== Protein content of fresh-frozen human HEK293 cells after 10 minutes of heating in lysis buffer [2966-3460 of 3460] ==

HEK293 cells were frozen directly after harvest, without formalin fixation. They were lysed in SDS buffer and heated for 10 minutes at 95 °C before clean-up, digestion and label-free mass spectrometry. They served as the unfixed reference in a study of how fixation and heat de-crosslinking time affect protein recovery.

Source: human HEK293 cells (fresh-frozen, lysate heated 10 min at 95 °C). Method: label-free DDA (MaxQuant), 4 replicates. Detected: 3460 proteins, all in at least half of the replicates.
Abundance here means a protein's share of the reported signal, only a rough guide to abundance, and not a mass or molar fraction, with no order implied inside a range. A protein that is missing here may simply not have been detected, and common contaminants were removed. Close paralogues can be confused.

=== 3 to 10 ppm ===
  ACBD5
  ACOT9
  ACSF3
  ADAM10
  ADPRS
  ALDH4A1
  AMPD2
  ANAPC1
  ANAPC5
  ANK3
  ANXA4
  AP3M1
  APIP
  APOO
  ARHGAP1
  ARIH2
  ARL6IP5
  ARMC1
  ASCC2
  ASPH
  ATAD2
  ATP13A1
  BACC1
  BCS1L
  BICD2
  BRD7
  BRD8
  BRK1
  C19orf47
  C5orf24
  CAPN7
  CCNB2
  CCNDBP1
  CDCA5
  CDK12
  CDK5
  CHMP2B
  CIZ1
  CLIP1
  CNOT10
  COX11
  COX15
  CPSF4
  CRIPT
  CSRP1
  CTNNAL1
  CTSA
  DDX28
  DERL1
  DHRS4/DHRS4L1
  DHX33
  DICER1
  DIP2B
  DLG1
  DNAJC19
  DOCK7
  DOLPP1
  DPP9
  DUSP3
  EARS2
  EED
  EIF1AD
  EIF2D
  ELAVL2/ELAVL4/ELAVL3
  ELP3
  EML1
  ERBIN
  ERCC6L
  EXOC6
  EXOC7
  FAM114A2
  FAM241B
  FDXR
  FKBP15
  FUCA2
  FXN
  GABPA
  GADD45GIP1
  GAK
  GATC
  GBA1
  GCC2
  GGCX
  GIT2
  GNA13
  GTF2A1
  HACD2
  HAUS5
  HCCS
  HEBP1
  HIGD1A/HIGD1C
  HIP1R
  HMG20A
  HOOK3
  HSCB
  IDH3G
  ILK
  IMP3
  INTS12
  ITCH
  ITPR3
  JAGN1
  KAT7
  KBTBD6
  KCTD15
  KLC4
  KLHDC4
  LRWD1
  LYN/HCK
  MAP2K3
  MAP7D1
  MARCHF5
  METTL1
  MICU1
  MRPL15
  MRPL28
  MRPL40
  MRPL51
  MRPL54
  MRPL57
  MRPS10
  MSI2
  MTMR1
  NDUFB5
  NEU1
  NFYC
  NHERF2
  NKAP
  NOP53
  NT5C3A
  NUDT1
  NUMB
  ORC2
  ORC6
  P4HA2
  PANK2/PANK3
  PANK4
  PAXX
  PCID2
  PHC2
  PIP4K2B
  PJA2
  PKN1
  PKP2
  PLIN3
  POLR3D
  POLR3F
  POLRMT
  POP4
  PPIL2
  PPM1F
  PPP1R14C
  PPP4C
  PPP6C
  PREB
  PRPSAP1
  PUM2
  RAD18
  RBBP9
  RBM19
  RBM45
  RINT1
  RIOK1
  RIOX1
  RMDN3
  RNF181
  RNF214
  ROCK2
  RRN3/RRN3P2
  SAAL1
  SAP130
  SATB1
  SBNO1
  SCD
  SCML1
  SCYL1
  SDCBP
  SEC24B
  SEL1L
  SETD3
  SFXN2
  SIRT1
  SLAIN2
  SLC25A15
  SLC38A2
  SLMAP
  SMAD5/SMAD1
  SMN1
  SNAPIN
  SNF8
  SNRNP27
  SP1
  SPAG5
  SPTBN2
  SPTLC1
  SPTY2D1
  SRXN1
  SSBP3/SSBP2/SSBP4
  STIM1
  STK24
  STRIP2/STRIP1
  STX8
  TACC1
  TAF6L
  TCEAL4
  TIA1
  TM9SF4
  TMEM209
  TMEM259
  TNPO2
  TP53BP2
  TRIP4
  TTF2
  TTK
  TXNL4A
  TYSND1
  UNC119B
  URB2
  VPS52
  VWA8
  WARS2
  WASHC2C/WASHC2A
  WDHD1
  WDR46
  XRCC4
  YAP1
  YIPF6
  ZC3H7B
  ZNF24
  ZNF711
  ZWINT

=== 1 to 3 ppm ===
  AAMDC
  ABCC1
  ABLIM1
  ACSF2
  ACSL1
  AFG2A
  AGAP3
  AHCTF1
  AKAP9
  AKT1S1
  ALG5
  ALG6
  AMOT
  ANAPC2
  ANKS1A
  ARFGAP2
  ARL1
  ARL2
  ASDURF
  ASH2L
  ATP2B4
  BABAM1
  BABAM2
  BLM
  BRD1
  C1orf52
  C2CD5
  CAMK1
  CD151
  CD81
  CDC20
  CDC23
  CDC40
  CDCA2
  CDH2
  CENPF
  CEP55
  CHEK2
  CHMP3
  CHMP6
  CMC4
  CMTR1
  CNNM3
  COG4
  COG5
  COQ6
  CREBBP
  CTDP1
  CUEDC2
  CUSTOS
  CUX1
  DCP1B
  DCTD
  DCTN5
  DDA1
  DERA
  DLGAP5
  DNAJC1
  DNAJC10
  DNAJC21
  DROSHA
  DST
  DTNBP1
  EFNB2
  EHMT2
  EIF4EBP2
  ELL
  ESS2
  FAM111B
  FAM133B/FAM133A
  FHOD1
  FRG1
  FSAF1
  FYCO1
  GCA
  GCSH
  GGA2
  GINS2
  GLB1
  GMDS
  GMPPA
  GOLT1B
  GPAA1
  GPN1
  GPSM1
  GPX1
  GTPBP3
  HARS2
  HAUS3
  HERC2
  HLTF
  HS2ST1
  HTATIP2
  ICMT
  IFIT5
  ILVBL
  INTS3
  ITPK1
  IVNS1ABP
  KAT8
  KIF13B
  KIF14
  KIF1B
  KIF21A
  KIF22
  KIFC1
  KIN
  KYAT3
  LAMTOR3
  LPCAT2
  LSG1
  LSM1
  LSM2
  LZTFL1
  MAEA
  MAP7D3
  MAPRE3
  MCU
  MED1
  MED14
  METTL16
  MGMT
  MIB1
  MICALL1
  MPC2
  MPDZ
  MPHOSPH8
  MPP2
  MT1X/MT2A/MT1G/…
  MYO1D
  MYO1E
  NAA16
  NAGK
  NCAPG2
  NCR3LG1
  NDUFA13
  NEMF
  NRF1
  NUDT15
  NUDT16L1
  NUDT9
  OTUD4
  PAK1
  PC
  PDPK1/PDPK2P
  PHF10
  PHKG2
  PI4K2A
  PIP5K1A
  PLOD2
  POLD3
  POLR2J3/POLR2J2/POLR2J
  POLR3B
  PON2
  PPIC
  PPIL3
  PPP1R14B
  PPP1R9B
  PPP2R5E
  PRKAG1
  PRKAR2B
  PTRH2
  QDPR
  QRSL1
  QTRT1
  RAB13
  RAB5A
  RABGAP1
  RABGGTA
  RAP1GDS1
  RBPJ
  RDH14
  RGS10
  RIDA
  RMDN1
  ROCK1
  RPF1
  RPS19BP1
  RPUSD2
  RRAGA/RRAGB
  SAMD1
  SCARB2
  SCCPDH
  SCIN
  SCRN1
  SCRN3
  SEC11A
  SEC24A
  SETD2
  SFT2D3
  SGPL1
  SHPK
  SLC1A3
  SLC25A19
  SMARCAD1
  SMARCB1
  SMG7
  SPATS2
  STEEP1
  STK39
  STX17
  STXBP2
  STXBP3
  SUDS3
  SZRD1
  TARBP2
  TCAF1
  TCEAL3/TCEAL6/TCEAL5
  TIMELESS
  TMEM11
  TMEM30A
  TMTC3
  TNIK
  TRIM24
  TRIOBP
  TSR3
  UBE2J1
  UBE3C
  UPF2
  UQCC4
  URB1
  USP16
  UTP4
  VKORC1L1
  VMA12
  VPS26B
  VPS51
  WDR6
  YIF1B
  YTHDF1
  ZCCHC8
  ZFAND5
  ZMYM2
  ZNF280C
  ZNF281
  ZNF592
  ZNF687

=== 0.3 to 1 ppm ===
  ACAA1
  B3GAT3
  BRAT1
  CCDC85C
  CDKN2AIPNL
  DHRS7B
  DVL2
  EIF4EBP1
  ERVK3-1
  IKBKG
  ITPR2
  LMAN2L
  NAF1
  NR3C1
  PEA15
  PIGK
  PNMA2
  RBM6
  SVIL
  TAOK1
  TASOR
  TFDP1
  TLK2

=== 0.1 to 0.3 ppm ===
  EXOC2
  GOLGA4
  MGA
  WASF2